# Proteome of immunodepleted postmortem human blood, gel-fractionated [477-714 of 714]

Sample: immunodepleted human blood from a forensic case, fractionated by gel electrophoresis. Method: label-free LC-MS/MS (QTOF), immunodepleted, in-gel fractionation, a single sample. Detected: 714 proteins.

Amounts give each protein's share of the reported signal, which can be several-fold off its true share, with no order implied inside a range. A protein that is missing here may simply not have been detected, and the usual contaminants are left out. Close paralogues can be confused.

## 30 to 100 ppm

| Gene | Name |
| --- | --- |
| ACP1 | Low molecular weight phosphotyrosine protein phosphatase |
| CAPZA2 | F-actin-capping protein subunit alpha-2 |
| COL6A1 | Collagen alpha-1(VI) chain |
| GLRX3 | Glutaredoxin-3 |
| HMGCS2 | Hydroxymethylglutaryl-CoA synthase, mitochondrial |
| ISLR | Immunoglobulin superfamily containing leucine-rich repeat protein |
| NAE1 | NEDD8-activating enzyme E1 regulatory subunit |
| SPON1 | Spondin-1 |

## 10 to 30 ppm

| Gene | Description |
| --- | --- |
| AARS1 | Alanine--tRNA ligase, cytoplasmic |
| ACAA2 | 3-ketoacyl-CoA thiolase, mitochondrial |
| ACTR2 | Actin-related protein 2 |
| ACTR3 | Actin-related protein 3 |
| ADISSP | Adipose-secreted signaling protein |
| ADK | Adenosine kinase |
| AGXT | Alanine--glyoxylate aminotransferase |
| AIDA | Axin interactor, dorsalization-associated protein |
| AKR1C3 | Aldo-keto reductase family 1 member C3 |
| ALDH6A1 | Methylmalonate-semialdehyde/malonate-semialdehyde dehydrogenase [acylating], mitochondrial |
| ALDH7A1 | Alpha-aminoadipic semialdehyde dehydrogenase |
| AMDHD1 | Probable imidazolonepropionase |
| APRT | Adenine phosphoribosyltransferase |
| ARHGAP1 | Rho GTPase-activating protein 1 |
| ARRB1 | Beta-arrestin-1 |
| ATP5F1B | ATP synthase F(1) complex subunit beta, mitochondrial |
| C1QC | Complement C1q subcomponent subunit C |
| CADM1 | Cell adhesion molecule 1 |
| CD93 | Complement component C1q receptor |
| CFD | Complement factor D |
| CFHR2 | Complement factor H-related protein 2 |
| CFL1 | Cofilin-1 |
| CHI3L1 | Chitinase-3-like protein 1 |
| CNDP2 | Cytosolic non-specific dipeptidase |
| CNRIP1 | CB1 cannabinoid receptor-interacting protein 1 |
| COL12A1 | Collagen alpha-1(XII) chain |
| COL1A1 | Collagen alpha-1(I) chain |
| COL3A1 | Collagen alpha-1(III) chain |
| COPS3 | COP9 signalosome complex subunit 3 |
| CORO1C | Coronin-1C |
| CSF1R | Macrophage colony-stimulating factor 1 receptor |
| CTSB | Cathepsin B |
| CUL1 | Cullin-1 |
| DCN | Decorin |
| DCUN1D1 | DCN1-like protein 1 |
| DDT/DDTL | D-dopachrome decarboxylase |
| DENR | Density-regulated protein |
| DERA | Deoxyribose-phosphate aldolase |
| DIAPH1 | Protein diaphanous homolog 1 |
| ECH1 | Delta(3,5)-Delta(2,4)-dienoyl-CoA isomerase, mitochondrial |
| EFNB1 | Ephrin-B1 |
| EIF4G1 | Eukaryotic translation initiation factor 4 gamma 1 |
| EML2 | Echinoderm microtubule-associated protein-like 2 |
| ENOPH1 | Enolase-phosphatase E1 |
| ENPP2 | Autotaxin |
| EPHX2 | Bifunctional epoxide hydrolase 2 |
| F13A1 | Coagulation factor XIII A chain |
| FAF1 | FAS-associated factor 1 |
| FCGR3B | Low affinity immunoglobulin gamma Fc region receptor III-B |
| FERMT3 | Fermitin family homolog 3 |
| FKBP3 | Peptidyl-prolyl cis-trans isomerase FKBP3 |
| FN3K | Fructosamine-3-kinase |
| GART | Trifunctional purine biosynthetic protein adenosine-3 |
| GATM | Glycine amidinotransferase, mitochondrial |
| GBP1/GBP2 | Guanylate-binding protein 1 |
| GCLM | Glutamate--cysteine ligase regulatory subunit |
| GGH | Gamma-glutamyl hydrolase |
| GP5 | Platelet glycoprotein V |
| GSTM2/GSTM4/GSTM1 | Glutathione S-transferase Mu 2 |
| GSTM3 | Glutathione S-transferase Mu 3 |
| GSTT1 | Glutathione S-transferase theta-1 |
| HADH | Hydroxyacyl-coenzyme A dehydrogenase, mitochondrial |
| HBE1 | Hemoglobin subunit epsilon |
| HDHD2 | Haloacid dehalogenase-like hydrolase domain-containing protein 2 |
| HGFAC | Hepatocyte growth factor activator serine protease |
| HK3 | Hexokinase-3 |
| HLA-B | HLA class I histocompatibility antigen, B alpha chain |
| HMGB1 | High mobility group protein B1 |
| HSD17B4 | Peroxisomal multifunctional enzyme type 2 |
| ICAM1 | Intercellular adhesion molecule 1 |
| IGFALS | Insulin-like growth factor-binding protein complex acid labile subunit |
| IGHM | Immunoglobulin heavy constant mu |
| IL6ST | Interleukin-6 receptor subunit beta |
| IPO5 | Importin-5 |
| IQGAP1 | Ras GTPase-activating-like protein IQGAP1 |
| ISOC1 | Isochorismatase domain-containing protein 1 |
| KPNA4 | Importin subunit alpha-3 |
| LCAT | Phosphatidylcholine-sterol acyltransferase |
| LGALS3BP | Galectin-3-binding protein |
| LRP1 | Prolow-density lipoprotein receptor-related protein 1 |
| MAPRE1 | Microtubule-associated protein RP/EB family member 1 |
| MASP1 | Mannan-binding lectin serine protease 1 |
| MASP2 | Mannan-binding lectin serine protease 2 |
| MAT2A | S-adenosylmethionine synthase isoform type-2 |
| MBL2 | Mannose-binding protein C |
| MMRN1 | Multimerin-1 |
| MNDA | Myeloid cell nuclear differentiation antigen |
| MPI | Mannose-6-phosphate isomerase |
| MRC1 | Macrophage mannose receptor 1 |
| MTAP | S-methyl-5'-thioadenosine phosphorylase |
| NAGK | N-acetyl-D-glucosamine kinase |
| NANS | N-acetylneuraminate-9-phosphate synthase |
| NAPA | Alpha-soluble NSF attachment protein |
| NDRG2 | Protein NDRG2 |
| NRCAM | Neuronal cell adhesion molecule |
| NRP1 | Neuropilin-1 |
| OTC | Ornithine transcarbamylase, mitochondrial |
| PAICS | Bifunctional phosphoribosylaminoimidazole carboxylase/phosphoribosylaminoimidazole succinocarboxamide synthetase |
| PCK1 | Phosphoenolpyruvate carboxykinase, cytosolic [GTP] |
| PCOLCE | Procollagen C-endopeptidase enhancer 1 |
| PDIA6 | Protein disulfide-isomerase A6 |
| PDXK | Pyridoxal kinase |
| PGAM2 | Phosphoglycerate mutase 2 |
| PIP4K2B | Phosphatidylinositol 5-phosphate 4-kinase type-2 beta |
| PIR | Pirin |
| PITPNB | Phosphatidylinositol transfer protein beta isoform |
| PLPBP | Pyridoxal phosphate homeostasis protein |
| PON1 | Serum paraoxonase/arylesterase 1 |
| PPCS | Phosphopantothenate--cysteine ligase |
| PPP5C | Serine/threonine-protein phosphatase 5 |
| PRG4 | Proteoglycan 4 |
| PRKACA/PRKACB | cAMP-dependent protein kinase catalytic subunit alpha |
| PRMT5 | Protein arginine N-methyltransferase 5 |
| PRPS1/PRPS1L1 | Ribose-phosphate pyrophosphokinase 1 |
| PRPSAP2 | Phosphoribosyl pyrophosphate synthase-associated protein 2 |
| PSMB8 | Proteasome subunit beta type-8 |
| PSMC3 | 26S proteasome regulatory subunit 6A |
| PSMD10 | 26S proteasome non-ATPase regulatory subunit 10 |
| PSMD2 | 26S proteasome non-ATPase regulatory subunit 2 |
| PTGES3 | Prostaglandin E synthase 3 |
| PTPRG | Receptor-type tyrosine-protein phosphatase gamma |
| PTPRJ | Receptor-type tyrosine-protein phosphatase eta |
| PURA | Transcriptional activator protein Pur-alpha |
| PZP | Pregnancy zone protein |
| QNG1 | Queuosine 5'-phosphate N-glycosylase/hydrolase |
| RAP1B/RAP1A | Ras-related protein Rap-1b |
| REXO2 | Oligoribonuclease, mitochondrial |
| RSU1 | Ras suppressor protein 1 |
| SCRN1 | Secernin-1 |
| SCRN2 | Secernin-2 |
| SELP | P-selectin |
| SHPK | Sedoheptulokinase |
| SPTAN1 | Spectrin alpha chain, non-erythrocytic 1 |
| SULT2A1 | Sulfotransferase 2A1 |
| SYNCRIP/HNRNPR | Heterogeneous nuclear ribonucleoprotein Q |
| TAGLN | Transgelin |
| TANGO2 | Transport and Golgi organization protein 2 homolog |
| UBA3 | NEDD8-activating enzyme E1 catalytic subunit |
| UCHL3 | Ubiquitin carboxyl-terminal hydrolase isozyme L3 |
| UFC1 | Ubiquitin-fold modifier-conjugating enzyme 1 |
| USO1 | General vesicular transport factor p115 |
| WNK1 | Serine/threonine-protein kinase WNK1 |
| XPNPEP1 | Xaa-Pro aminopeptidase 1 |
| XYLB | Xylulose kinase |

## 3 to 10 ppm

| Gene | Protein name |
| --- | --- |
| ABI3BP | Target of Nesh-SH3 |
| ACAN | Aggrecan core protein |
| ACAT1 | Acetyl-CoA acetyltransferase, mitochondrial |
| ADH4 | All-trans-retinol dehydrogenase [NAD(+)] ADH4 |
| ARMT1 | Damage-control phosphatase ARMT1 |
| CBS | Cystathionine beta-synthase |
| CCT8 | T-complex protein 1 subunit theta |
| CD109 | CD109 antigen |
| CFH | Complement factor H |
| COPS4 | COP9 signalosome complex subunit 4 |
| CORO1B | Coronin-1B |
| CPN1 | Carboxypeptidase N catalytic chain |
| CRYL1 | Lambda-crystallin homolog |
| CUL2 | Cullin-2 |
| DDI2 | Protein DDI1 homolog 2 |
| DNPEP | Aspartyl aminopeptidase |
| DPYSL2 | Dihydropyrimidinase-related protein 2 |
| EEF1D | Elongation factor 1-delta |
| EEF1G | Elongation factor 1-gamma |
| EIF2S1 | Eukaryotic translation initiation factor 2 subunit 1 |
| EIF3I | Eukaryotic translation initiation factor 3 subunit I |
| EIF3J | Eukaryotic translation initiation factor 3 subunit J |
| EIF4A1 | Eukaryotic initiation factor 4A-I |
| FN3KRP | Ketosamine-3-kinase |
| GMPR2 | GMP reductase 2 |
| GPX4 | Phospholipid hydroperoxide glutathione peroxidase GPX4 |
| GSTZ1 | Maleylacetoacetate isomerase |
| HIBADH | 3-hydroxyisobutyrate dehydrogenase, mitochondrial |
| HIBCH | 3-hydroxyisobutyryl-CoA hydrolase, mitochondrial |
| HNRNPA2B1 | Heterogeneous nuclear ribonucleoproteins A2/B1 |
| HSPA9 | Stress-70 protein, mitochondrial |
| ICOSLG | ICOS ligand |
| KYNU | Kynureninase |
| LAMP1 | Lysosome-associated membrane glycoprotein 1 |
| LTBP2 | Latent-transforming growth factor beta-binding protein 2 |
| LYPLA1 | Acyl-protein thioesterase 1 |
| MAN2C1 | Alpha-mannosidase 2C1 |
| MAT2B | Methionine adenosyltransferase 2 subunit beta |
| MCTS1 | Malignant T-cell-amplified sequence 1 |
| MVD | Diphosphomevalonate decarboxylase |
| NHERF1 | Na(+)/H(+) exchange regulatory cofactor NHE-RF1 |
| NIT1 | Deaminated glutathione amidase |
| NRP2 | Neuropilin-2 |
| PAXX | Protein PAXX |
| PCCA | Propionyl-CoA carboxylase alpha chain, mitochondrial |
| PGM3 | Phosphoacetylglucosamine mutase |
| PI16 | Peptidase inhibitor 16 |
| PLS1 | Plastin-1 |
| PPP2CB/PPP2CA | Serine/threonine-protein phosphatase 2A catalytic subunit beta isoform |
| PRELP | Prolargin |
| PSMD13 | 26S proteasome non-ATPase regulatory subunit 13 |
| PTPN11 | Tyrosine-protein phosphatase non-receptor type 11 |
| PTPRB | Receptor-type tyrosine-protein phosphatase beta |
| PTPRS | Receptor-type tyrosine-protein phosphatase S |
| RAN | GTP-binding nuclear protein Ran |
| RBKS | Ribokinase |
| RIDA | 2-iminobutanoate/2-iminopropanoate deaminase |
| SH3BGRL3 | SH3 domain-binding glutamic acid-rich-like protein 3 |
| SND1 | Staphylococcal nuclease domain-containing protein 1 |
| SORD | Sorbitol dehydrogenase |
| SPTB | Spectrin beta chain, erythrocytic |
| SUMO1 | Small ubiquitin-related modifier 1 |
| TBCA | Tubulin-specific chaperone A |
| TBCEL | Tubulin-specific chaperone cofactor E-like protein |
| TIPRL | TIP41-like protein |
| TST | Thiosulfate sulfurtransferase |
| USP5 | Ubiquitin carboxyl-terminal hydrolase 5 |
| VCAN | Versican core protein |
| XDH | Xanthine dehydrogenase/oxidase |
| XPO7 | Exportin-7 |
| XRCC6 | X-ray repair cross-complementing protein 6 |
| ZBTB8OS | Protein archease |

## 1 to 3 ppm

| Gene name | Protein |
| --- | --- |
| ADD2 | Beta-adducin |
| CNTN1 | Contactin-1 |
| EEA1 | Early endosome antigen 1 |
| ENDOD1 | Endonuclease domain-containing 1 protein |
| EPB42 | Protein 4.2 |
| GDA | Guanine deaminase |
| GLRX | Glutaredoxin-1 |
| NRBP1 | Nuclear receptor-binding protein |
| NRDC | Nardilysin |
| PLEC | Plectin |
| RCC2 | Protein RCC2 |
| SERPINB10 | Serpin B10 |
| USP7 | Ubiquitin carboxyl-terminal hydrolase 7 |

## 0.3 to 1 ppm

| Gene | Protein |
| --- | --- |
| PRDX4 | Peroxiredoxin-4 |